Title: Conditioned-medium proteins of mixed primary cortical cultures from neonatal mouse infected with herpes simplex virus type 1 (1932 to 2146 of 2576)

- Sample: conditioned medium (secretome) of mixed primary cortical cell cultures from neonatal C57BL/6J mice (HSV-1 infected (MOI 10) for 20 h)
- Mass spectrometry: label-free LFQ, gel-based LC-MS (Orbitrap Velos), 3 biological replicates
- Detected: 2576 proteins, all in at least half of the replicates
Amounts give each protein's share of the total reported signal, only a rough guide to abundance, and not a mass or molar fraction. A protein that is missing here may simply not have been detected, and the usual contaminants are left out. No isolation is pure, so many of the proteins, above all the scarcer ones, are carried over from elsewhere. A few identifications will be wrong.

Poldip3 (Polymerase delta-interacting protein 3): 12 ppm, annotated in: nucleus and cytoplasm; Nkx3-2 (Homeobox protein Nkx-3.2): 12 ppm, seen in 2 of 3, annotated in: nucleus; Atp5pf (ATP synthase peripheral stalk subunit F6, mitochondrial): 12 ppm, annotated in: mitochondrion; Urod (Uroporphyrinogen decarboxylase): 12 ppm, seen in 2 of 3, annotated in: cytoplasm and cytosol; Chchd3 (MICOS complex subunit Mic19): 12 ppm, annotated in: mitochondrion and cytoplasm; Slc25a5 (ADP/ATP translocase 2): 12 ppm, seen in 2 of 3, annotated in: mitochondrion and membrane; Crtac1 (Cartilage acidic protein 1): 12 ppm, seen in 2 of 3, annotated in: secreted and extracellular space; Elp1 (Elongator complex protein 1): 12 ppm, seen in 2 of 3, annotated in: cytoplasm and nucleus; Evl (Ena/VASP-like protein): 12 ppm, annotated in: cytoplasm and cytoskeleton; Ubxn7 (UBX domain-containing protein 7): 11 ppm, annotated in: nucleus; Tatdn1 (Deoxyribonuclease TATDN1): 11 ppm, seen in 2 of 3, annotated in: nucleus; Tmod3 (Tropomodulin-3): 11 ppm, annotated in: cytoplasm and cytoskeleton; Tmem132e (Transmembrane protein 132E): 11 ppm, seen in 2 of 3, annotated in: membrane; Dctn6 (Dynactin subunit 6): 11 ppm, annotated in: cytoplasm and cytoskeleton.
Cdh10 (Cadherin-10): 11 ppm, seen in 2 of 3, annotated in: cell membrane; Gemin5 (Gem-associated protein 5): 11 ppm, seen in 2 of 3, annotated in: nucleus and nucleoplasm; Clstn2 (Calsyntenin-2): 11 ppm, seen in 2 of 3, annotated in: postsynaptic cell membrane and endoplasmic reticulum; Pggt1b (Geranylgeranyl transferase type-1 subunit beta): 11 ppm, seen in 2 of 3; Hdgfl2 (Hepatoma-derived growth factor-related protein 2): 11 ppm, seen in 2 of 3, annotated in: cytoplasm and nucleus; Tbcd (Tubulin-specific chaperone D): 11 ppm, seen in 2 of 3, annotated in: cell junction and tight junction; Glrx5 (Glutaredoxin-related protein 5, mitochondrial): 11 ppm, annotated in: mitochondrion; Pik3ip1 (Phosphoinositide-3-kinase-interacting protein 1): 11 ppm, seen in 2 of 3, annotated in: cell membrane; Sorbs1 (Sorbin and SH3 domain-containing protein 1): 11 ppm, annotated in: cell junction and adherens junction; Tbc1d15 (TBC1 domain family member 15): 11 ppm, seen in 2 of 3, annotated in: cytoplasm; Golm1 (Golgi membrane protein 1): 11 ppm, annotated in: Golgi; Ppp1r21 (Protein phosphatase 1 regulatory subunit 21): 11 ppm, seen in 2 of 3, annotated in: early endosome; Cox7c (Cytochrome c oxidase subunit 7C, mitochondrial): 11 ppm, seen in 2 of 3, annotated in: mitochondrion; Fn3krp (Ketosamine-3-kinase): 11 ppm, seen in 2 of 3.
Golt1b (Vesicle transport protein GOT1B): 11 ppm, seen in 2 of 3, annotated in: Golgi; Rab1b (Ras-related protein Rab-1B): 11 ppm, seen in 2 of 3, annotated in: cytoplasm and membrane; Cmas (N-acylneuraminate cytidylyltransferase): 11 ppm, seen in 2 of 3, annotated in: nucleus; Clybl (Citramalyl-CoA lyase, mitochondrial): 11 ppm, seen in 2 of 3, annotated in: mitochondrion; Atp1a1 (Sodium/potassium-transporting ATPase subunit alpha-1): 11 ppm, annotated in: cell membrane and basolateral cell membrane; Bdh2 (Dehydrogenase/reductase SDR family member 6): 11 ppm, seen in 2 of 3, annotated in: cytoplasm; Brsk1 (Serine/threonine-protein kinase BRSK1): 11 ppm, annotated in: cytoplasm and nucleus; Ctcf (Transcriptional repressor CTCF): 11 ppm, annotated in: nucleus and nucleoplasm; Ddx3x/D1Pas1 (ATP-dependent RNA helicase DDX3X): 11 ppm, annotated in: cell membrane and nucleus; Strn (Striatin): 11 ppm, seen in 2 of 3, annotated in: cytoplasm and membrane; Nectin1 (Nectin-1): 11 ppm, seen in 2 of 3, annotated in: cell membrane and cell junction; Sec24d (SEC24 homolog D, COPII coat complex component): 11 ppm, seen in 2 of 3; Cpd (Carboxypeptidase D): 11 ppm, annotated in: cell membrane; Larp7 (La-related protein 7): 11 ppm, seen in 2 of 3, annotated in: nucleus and nucleoplasm.
Tomm34 (Mitochondrial import receptor subunit TOM34): 11 ppm, seen in 2 of 3, annotated in: cytoplasm and mitochondrion; Man1c1 (alpha-1,2-Mannosidase): 11 ppm, seen in 2 of 3; Cxadr (Coxsackievirus and adenovirus receptor homolog): 11 ppm, annotated in: cell membrane and basolateral cell membrane; Arhgap35 (Rho GTPase-activating protein 35): 11 ppm, annotated in: cytoplasm and cytoskeleton; Rnf2 (E3 ubiquitin-protein ligase RING2): 11 ppm, annotated in: nucleus and cytoplasm; Cul4b (Cullin-4B): 11 ppm, annotated in: cytoplasm and nucleus; Hacd3 (Very-long-chain (3R)-3-hydroxyacyl-CoA dehydratase 3): 11 ppm, seen in 2 of 3, annotated in: endoplasmic reticulum; Cstf1 (Cleavage stimulation factor subunit 1): 11 ppm, seen in 2 of 3, annotated in: nucleus; Kif3a (Kinesin-like protein KIF3A): 11 ppm, seen in 2 of 3, annotated in: cytoplasm and cytoskeleton; Lrfn4 (Leucine-rich repeat and fibronectin type-III domain-containing protein 4): 11 ppm, annotated in: membrane; Cnpy4 (Protein canopy homolog 4): 11 ppm, annotated in: secreted; Mrpl10 (Large ribosomal subunit protein uL10m): 11 ppm, seen in 2 of 3, annotated in: mitochondrion; Rnaseh2c (Ribonuclease H2 subunit C): 11 ppm, annotated in: nucleus; Folh1 (Glutamate carboxypeptidase 2): 10 ppm, seen in 2 of 3, annotated in: cell membrane.
Slc6a11 (Sodium- and chloride-dependent GABA transporter 3): 10 ppm, seen in 2 of 3, annotated in: cell membrane; Dr1 (Protein Dr1): 10 ppm, seen in 2 of 3, annotated in: nucleus; Endog (Endonuclease G, mitochondrial): 10 ppm, seen in 2 of 3, annotated in: mitochondrion; Minpp1 (Multiple inositol polyphosphate phosphatase 1): 10 ppm, annotated in: endoplasmic reticulum and secreted; Prkag2 (5'-AMP-activated protein kinase subunit gamma-2): 10 ppm, seen in 2 of 3; Smpdl3a (Cyclic GMP-AMP phosphodiesterase SMPDL3A): 10 ppm, annotated in: secreted; Pbx1 (Pre-B-cell leukemia transcription factor 1): 10 ppm, seen in 2 of 3, annotated in: nucleus; Mrpl13 (Large ribosomal subunit protein uL13m): 10 ppm, seen in 2 of 3, annotated in: mitochondrion; Vat1l (Synaptic vesicle membrane protein VAT-1 homolog-like): 10 ppm, seen in 2 of 3; Bloc1s2 (Biogenesis of lysosome-related organelles complex 1 subunit 2): 10 ppm, annotated in: cytoplasm and cytoskeleton; Edc4 (Enhancer of mRNA-decapping protein 4): 10 ppm, seen in 2 of 3, annotated in: cytoplasm and p-body; Naa20 (N-alpha-acetyltransferase 20): 10 ppm, annotated in: cytoplasm and nucleus; Mvb12b (Multivesicular body subunit 12B): 10 ppm, seen in 2 of 3, annotated in: endosome and late endosome membrane; Prp4k (Serine/threonine-protein kinase PRP4 homolog): 10 ppm, annotated in: nucleus and chromosome.
Aamp (Angio-associated migratory cell protein): 10 ppm, seen in 2 of 3; Mettl26 (Methyltransferase-like 26): 10 ppm; Ash2l (Set1/Ash2 histone methyltransferase complex subunit ASH2): 10 ppm, seen in 2 of 3, annotated in: nucleus; Eml1 (Echinoderm microtubule-associated protein-like 1): 10 ppm, seen in 2 of 3, annotated in: cytoplasm and perinuclear region; Tst (Thiosulfate sulfurtransferase): 10 ppm, seen in 2 of 3, annotated in: mitochondrion; Chchd6 (MICOS complex subunit Mic25): 10 ppm, annotated in: mitochondrion; Pc (Pyruvate carboxylase, mitochondrial): 10 ppm, annotated in: mitochondrion; Ids (Iduronate 2-sulfatase): 10 ppm, seen in 2 of 3, annotated in: lysosome; Trmt112 (Multifunctional methyltransferase subunit TRM112-like protein): 10 ppm, annotated in: nucleus and nucleoplasm; Kdm1a (Lysine-specific histone demethylase 1A): 10 ppm, seen in 2 of 3, annotated in: nucleus and chromosome; Clpx (ATP-dependent clpX-like chaperone, mitochondrial): 10 ppm, seen in 2 of 3, annotated in: mitochondrion; Tbc1d13 (TBC1 domain family member 13): 10 ppm, seen in 2 of 3, annotated in: membrane and cytoplasm; Setd7 (Histone-lysine N-methyltransferase SETD7): 10 ppm, seen in 2 of 3, annotated in: nucleus and chromosome; Aamdc (Mth938 domain-containing protein): 10 ppm, seen in 2 of 3, annotated in: cytoplasm.
Sqstm1 (Sequestosome-1): 10 ppm, seen in 2 of 3, annotated in: cytoplasmic vesicle and autophagosome; Frem2 (FRAS1-related extracellular matrix protein 2): 10 ppm, seen in 2 of 3, annotated in: cell membrane; Txndc9 (Thioredoxin domain-containing protein 9): 9.9 ppm, annotated in: cytoplasm and nucleus; Rab4a (Ras-related protein Rab-4A): 9.9 ppm, seen in 2 of 3, annotated in: membrane and cytoplasm; Cdh6 (Cadherin-6): 9.9 ppm, seen in 2 of 3, annotated in: cell membrane; Ttc9 (Tetratricopeptide repeat protein 9A): 9.9 ppm; Epb41l1 (Band 4.1-like protein 1): 9.8 ppm, annotated in: cytoplasm and cytoskeleton; Dip2c (Dip2c protein): 9.8 ppm; Ube2z (Ubiquitin-conjugating enzyme E2 Z): 9.8 ppm, seen in 2 of 3, annotated in: cytoplasm and nucleus; Fkbp9 (Peptidyl-prolyl cis-trans isomerase FKBP9): 9.8 ppm, seen in 2 of 3, annotated in: endoplasmic reticulum; Mtco2 (Cytochrome c oxidase subunit 2): 9.8 ppm, annotated in: mitochondrion; Pcdh9 (Protocadherin 9): 9.7 ppm, seen in 2 of 3; Bpgm (Bisphosphoglycerate mutase): 9.7 ppm, seen in 2 of 3; Papola (Poly(A) polymerase alpha): 9.6 ppm, seen in 2 of 3, annotated in: nucleus.
Cbl (E3 ubiquitin-protein ligase CBL): 9.6 ppm, seen in 2 of 3, annotated in: cytoplasm and cell membrane; Ubxn1 (UBX domain-containing protein 1): 9.6 ppm, annotated in: cytoplasm; Rab5a (Ras-related protein Rab-5A): 9.5 ppm, seen in 2 of 3, annotated in: cell membrane and early endosome membrane; Stat3 (Signal transducer and activator of transcription 3): 9.5 ppm, seen in 2 of 3, annotated in: cytoplasm and nucleus; Hip1r (Huntingtin-interacting protein 1-related protein): 9.5 ppm, seen in 2 of 3, annotated in: cytoplasm and perinuclear region; Naglu (Alpha-N-acetylglucosaminidase): 9.5 ppm, seen in 2 of 3; Plcd1 (1-phosphatidylinositol 4,5-bisphosphate phosphodiesterase delta-1): 9.5 ppm, seen in 2 of 3; Lmcd1 (LIM and cysteine-rich domains protein 1): 9.5 ppm, seen in 2 of 3, annotated in: cytoplasm and nucleus; Ctsh (Pro-cathepsin H): 9.5 ppm, seen in 2 of 3, annotated in: lysosome; Plxnb3 (Plexin-B3): 9.5 ppm, seen in 2 of 3, annotated in: cell membrane; Igbp1 (Immunoglobulin-binding protein 1): 9.4 ppm, seen in 2 of 3, annotated in: cytoplasm; Oscp1 (Protein OSCP1): 9.4 ppm, seen in 2 of 3, annotated in: basal cell membrane; Chn1 (N-chimaerin): 9.4 ppm, seen in 2 of 3; Cwf19l1 (CWF19-like protein 1): 9.3 ppm.
Gtf2f2 (General transcription factor IIF subunit 2): 9.3 ppm, seen in 2 of 3, annotated in: nucleus; Camk2d (Calcium/calmodulin-dependent protein kinase type II subunit delta): 9.3 ppm, annotated in: cell membrane and sarcolemma; Ndufv1 (NADH dehydrogenase [ubiquinone] flavoprotein 1, mitochondrial): 9.2 ppm, seen in 2 of 3, annotated in: mitochondrion; Timm8b (Mitochondrial import inner membrane translocase subunit Tim8 B): 9.2 ppm, annotated in: mitochondrion; Mrrf (Ribosome-recycling factor, mitochondrial): 9.2 ppm, seen in 2 of 3, annotated in: mitochondrion; Abr (Active breakpoint cluster region-related protein): 9.2 ppm, seen in 2 of 3, annotated in: cell projection and dendritic spine; Yrdc (Threonylcarbamoyl-AMP synthase): 9.2 ppm, annotated in: cytoplasm and mitochondrion; Exosc6 (Exosome complex component MTR3): 9.2 ppm, seen in 2 of 3, annotated in: cytoplasm and nucleus; Acad9 (Complex I assembly factor ACAD9, mitochondrial): 9.2 ppm, annotated in: mitochondrion; Creb1 (Cyclic AMP-responsive element-binding protein 1): 9.2 ppm, annotated in: nucleus; Braf (Serine/threonine-protein kinase B-raf): 9.1 ppm, seen in 2 of 3, annotated in: nucleus and cytoplasm; Dnaja1 (DnaJ homolog subfamily A member 1): 9.1 ppm, annotated in: membrane and cytoplasm; Tax1bp3 (Tax1-binding protein 3): 9.1 ppm, annotated in: cytoplasm and nucleus; Bcap31 (B-cell receptor-associated protein 31): 9.1 ppm, annotated in: endoplasmic reticulum.
Snx5 (Sorting nexin-5): 9.1 ppm, seen in 2 of 3, annotated in: endosome and early endosome; Pex19 (Peroxisomal biogenesis factor 19): 9 ppm, seen in 2 of 3, annotated in: cytoplasm and peroxisome; Uros (Uroporphyrinogen-III synthase): 9 ppm, seen in 2 of 3, annotated in: cytoplasm and cytosol; Dock7 (Dedicator of cytokinesis protein 7): 8.9 ppm, seen in 2 of 3, annotated in: cell projection and axon; Ephb2 (Ephrin type-B receptor 2): 8.9 ppm, annotated in: cell membrane and cell projection; Mri1 (Methylthioribose-1-phosphate isomerase): 8.8 ppm, seen in 2 of 3, annotated in: cytoplasm and nucleus; Npc1 (NPC intracellular cholesterol transporter 1): 8.8 ppm, seen in 2 of 3, annotated in: late endosome membrane and lysosome; Psme3ip1 (PSME3-interacting protein): 8.8 ppm, seen in 2 of 3, annotated in: nucleus; Isyna1 (Inositol-3-phosphate synthase 1): 8.8 ppm, seen in 2 of 3, annotated in: cytoplasm; Lgalsl (Galectin-related protein): 8.8 ppm, seen in 2 of 3; Ppil4 (Peptidyl-prolyl cis-trans isomerase-like 4): 8.7 ppm, seen in 2 of 3, annotated in: nucleus; Atp5pb (ATP synthase peripheral stalk subunit b, mitochondrial): 8.7 ppm, seen in 2 of 3, annotated in: mitochondrion; Poldip2 (Polymerase delta-interacting protein 2): 8.7 ppm, seen in 2 of 3, annotated in: mitochondrion and nucleus; Opa1 (Dynamin-like GTPase OPA1, mitochondrial): 8.7 ppm, annotated in: mitochondrion.
Gng12 (Guanine nucleotide-binding protein G(I)/G(S)/G(O) subunit gamma-12): 8.7 ppm, seen in 2 of 3, annotated in: cell membrane; Rhob (Rho-related GTP-binding protein RhoB): 8.7 ppm, annotated in: late endosome membrane and cell membrane; Cygb (Cytoglobin): 8.7 ppm, annotated in: cytoplasm and nucleus; Csrp2 (Cysteine and glycine-rich protein 2): 8.7 ppm, seen in 2 of 3, annotated in: nucleus; Tacc2 (Transforming acidic coiled-coil-containing protein 2): 8.6 ppm, annotated in: cytoplasm and nucleus; Prps1 (Ribose-phosphate pyrophosphokinase 1): 8.6 ppm, seen in 2 of 3; Oaf (Out at first protein homolog): 8.6 ppm, seen in 2 of 3; Cant1 (Soluble calcium-activated nucleotidase 1): 8.6 ppm, seen in 2 of 3, annotated in: endoplasmic reticulum and Golgi; Psmg3 (Proteasome assembly chaperone 3): 8.6 ppm, seen in 2 of 3; Dynlt1 (Dynein light chain Tctex-type 1): 8.5 ppm, seen in 2 of 3, annotated in: Golgi and cytoplasm; Nfyc (Nuclear transcription factor Y subunit gamma): 8.5 ppm, annotated in: nucleus; Tnpo2 (Transportin-2): 8.5 ppm, seen in 2 of 3, annotated in: cytoplasm and nucleus; Wasf1 (Actin-binding protein WASF1): 8.5 ppm, seen in 2 of 3, annotated in: cytoplasm and cytoskeleton; Rras (Ras-related protein R-Ras): 8.5 ppm, annotated in: cell membrane.
Eif1b (Eukaryotic translation initiation factor 1b): 8.5 ppm, seen in 2 of 3; Lman2l (VIP36-like protein): 8.5 ppm, seen in 2 of 3, annotated in: endoplasmic reticulum and Golgi; Ubtf (Nucleolar transcription factor 1): 8.5 ppm, seen in 2 of 3, annotated in: nucleus and nucleolus; Coro1b (Coronin-1B): 8.5 ppm, seen in 2 of 3, annotated in: cytoplasm and cytoskeleton; Ggact (Gamma-glutamylaminecyclotransferase): 8.5 ppm, seen in 2 of 3; Fadd (FAS-associated death domain protein): 8.5 ppm, annotated in: cytoplasm; Avl9 (Late secretory pathway protein AVL9 homolog): 8.5 ppm, seen in 2 of 3, annotated in: recycling endosome and membrane; Mbnl1 (Muscleblind-like protein 1): 8.5 ppm, annotated in: nucleus and cytoplasm; Kctd5 (BTB/POZ domain-containing protein KCTD5): 8.5 ppm, seen in 2 of 3, annotated in: cytoplasm and cytosol; Mprip (Myosin phosphatase Rho-interacting protein): 8.5 ppm, seen in 2 of 3, annotated in: cytoplasm and cytoskeleton; Plpp3 (Phospholipid phosphatase 3): 8.4 ppm, seen in 2 of 3, annotated in: cell membrane and basolateral cell membrane; Mrpl45 (Large ribosomal subunit protein mL45): 8.4 ppm, seen in 2 of 3, annotated in: mitochondrion; Brinp2 (BMP/retinoic acid-inducible neural-specific protein 2): 8.4 ppm, annotated in: secreted; Mrto4 (mRNA turnover protein 4 homolog): 8.4 ppm, seen in 2 of 3, annotated in: nucleus and nucleolus.
Ssr4 (Translocon-associated protein subunit delta): 8.4 ppm, seen in 2 of 3, annotated in: endoplasmic reticulum; Wtap (Pre-mRNA-splicing regulator WTAP): 8.4 ppm, seen in 2 of 3, annotated in: nucleus and nucleoplasm; Atcay (Caytaxin): 8.4 ppm, seen in 2 of 3, annotated in: cell projection and axon; Dis3l2 (DIS3-like exonuclease 2): 8.3 ppm, seen in 2 of 3, annotated in: cytoplasm and p-body; Idh2 (Isocitrate dehydrogenase [NADP], mitochondrial): 8.3 ppm, annotated in: mitochondrion; Dync1li2 (Cytoplasmic dynein 1 light intermediate chain 2): 8.3 ppm, seen in 2 of 3, annotated in: cytoplasm and cytoskeleton; Gfer (FAD-linked sulfhydryl oxidase ALR): 8.3 ppm, annotated in: mitochondrion; Napg (Gamma-soluble NSF attachment protein): 8.3 ppm, seen in 2 of 3, annotated in: membrane and Golgi; Sh3pxd2b (SH3 and PX domain-containing protein 2B): 8.3 ppm, seen in 2 of 3, annotated in: cytoplasm and cell projection; Hypk (Huntingtin-interacting protein K): 8.3 ppm, seen in 2 of 3, annotated in: nucleus and cytoplasm; Ndufa4 (Cytochrome c oxidase subunit NDUFA4): 8.2 ppm, seen in 2 of 3, annotated in: mitochondrion; Gpx7 (Glutathione peroxidase 7): 8.2 ppm, seen in 2 of 3, annotated in: secreted; Cald1 (Caldesmon 1): 8.2 ppm, seen in 2 of 3; Dhx36 (ATP-dependent DNA/RNA helicase DHX36): 8.1 ppm, annotated in: nucleus and cytoplasm.
Mgat5 (Alpha-1,6-mannosylglycoprotein 6-beta-N-acetylglucosaminyltransferase A): 8.1 ppm, seen in 2 of 3, annotated in: Golgi and perikaryon; Entpd5 (Ectonucleoside triphosphate diphosphohydrolase 5): 8.1 ppm, seen in 2 of 3, annotated in: endoplasmic reticulum and secreted; Prrc1 (Protein PRRC1): 8.1 ppm, seen in 2 of 3, annotated in: Golgi and cytoplasm; Adgrl3 (Latrophilin-3): 8.1 ppm; Gamt (Guanidinoacetate N-methyltransferase): 8.1 ppm, seen in 2 of 3, annotated in: cell projection and microvillus; Rprd1a (Regulation of nuclear pre-mRNA domain-containing protein 1A): 8.1 ppm, seen in 2 of 3, annotated in: nucleus; Cbfb (Core-binding factor subunit beta): 8.1 ppm, seen in 2 of 3, annotated in: nucleus; Osbpl2 (Oxysterol-binding protein-related protein 2): 8.1 ppm, seen in 2 of 3, annotated in: cytoplasm and cytosol; Rock1 (Rho-associated protein kinase 1): 8.1 ppm, seen in 2 of 3, annotated in: cytoplasm and cytoskeleton; Rac3 (Ras-related C3 botulinum toxin substrate 3): 8.1 ppm, annotated in: cytoplasm and endomembrane system; Ndufab1 (Acyl carrier protein, mitochondrial): 8 ppm, seen in 2 of 3, annotated in: mitochondrion; Tm9sf2 (Transmembrane 9 superfamily member 2): 8 ppm, annotated in: endosome membrane and Golgi; Selenow (Selenoprotein W): 8 ppm, annotated in: cytoplasm; Mrpl1 (Large ribosomal subunit protein uL1m): 7.9 ppm, seen in 2 of 3, annotated in: mitochondrion.
Map10 (Microtubule-associated protein 10): 7.9 ppm, seen in 2 of 3, annotated in: cytoplasm and cytoskeleton; Cryl1 (Lambda-crystallin homolog): 7.9 ppm, seen in 2 of 3, annotated in: cytoplasm; Htra1 (Serine protease HTRA1): 7.9 ppm, annotated in: cell membrane and secreted; Itm2b (Integral membrane protein 2B): 7.9 ppm, seen in 2 of 3, annotated in: Golgi and cell membrane; Lamtor5 (Ragulator complex protein LAMTOR5): 7.9 ppm, seen in 2 of 3, annotated in: lysosome and cytoplasm; Rab9a (Ras-related protein Rab-9A): 7.9 ppm, seen in 2 of 3, annotated in: cell membrane and endoplasmic reticulum; Gyg1 (Glycogenin-1): 7.9 ppm, seen in 2 of 3, annotated in: cytoplasm and nucleus; Pde2a (cGMP-dependent 3',5'-cyclic phosphodiesterase): 7.9 ppm, seen in 2 of 3, annotated in: cytoplasm and mitochondrion; Cwc15 (Spliceosome-associated protein CWC15 homolog): 7.8 ppm, seen in 2 of 3, annotated in: nucleus; Sestd1 (SEC14 domain and spectrin repeat-containing protein 1): 7.8 ppm, seen in 2 of 3; Cert1 (Ceramide transfer protein): 7.8 ppm, annotated in: cytoplasm and Golgi; Adam10 (Disintegrin and metalloproteinase domain-containing protein 10): 7.8 ppm, annotated in: cell membrane and Golgi; Dpcd (Protein DPCD): 7.8 ppm; Vamp2 (Vesicle-associated membrane protein 2): 7.8 ppm, seen in 2 of 3, annotated in: cytoplasmic vesicle and secretory vesicle.
Pcdhga11 (Protocadherin gamma A11): 7.8 ppm, seen in 2 of 3; Ptprt (Receptor-type tyrosine-protein phosphatase T): 7.8 ppm, annotated in: membrane; Wbp11 (WW domain-binding protein 11): 7.7 ppm, seen in 2 of 3, annotated in: nucleus and cytoplasm; Tpmt (Thiopurine S-methyltransferase): 7.7 ppm, seen in 2 of 3, annotated in: cytoplasm; Prrc2c (Protein PRRC2C): 7.7 ppm, seen in 2 of 3, annotated in: cytoplasm and stress granule.